# FA 12:0;NH2

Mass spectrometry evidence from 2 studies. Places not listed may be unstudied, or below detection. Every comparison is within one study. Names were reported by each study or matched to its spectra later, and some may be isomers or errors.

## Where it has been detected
• blood serum (Homo sapiens): 1 study
• hippocampus (Rattus norvegicus): 1 study
• lung (Rattus norvegicus): 1 study
• liver (Rattus norvegicus): 1 study
• brown adipose tissue (Rattus norvegicus): 1 study
• white adipose tissue (Rattus norvegicus): 1 study